# Skeletal muscle metabolites in adult zebrafish given antimicrobials or control water

Gut microbes were depleted in adult zebrafish by adding penicillin, streptomycin, kanamycin, ampicillin and amphotericin B to autoclaved tank water; control fish received autoclaved water only. Trunk skeletal muscle was snap frozen and extracted for polar metabolites, which were measured with a targeted HILIC mass spectrometry panel in positive mode.

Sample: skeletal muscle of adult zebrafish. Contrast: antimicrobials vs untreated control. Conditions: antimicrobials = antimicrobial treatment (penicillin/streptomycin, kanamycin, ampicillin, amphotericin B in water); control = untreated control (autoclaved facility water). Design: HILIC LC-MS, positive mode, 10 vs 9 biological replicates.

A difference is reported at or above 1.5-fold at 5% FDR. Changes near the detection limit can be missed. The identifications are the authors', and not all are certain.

Of 32 compounds compared, none was higher and 2 lower in “antimicrobials” than in “control”.

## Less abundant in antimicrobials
Compound	Fold change	q
Phosphocreatine	1.7×	0.02
Citrulline	1.6×	0.02

Phosphocreatine, the muscle energy buffer, and citrulline decrease. Phosphocreatine breaks down quickly once tissue is cut, so differences in handling time can shift its level as well as biology.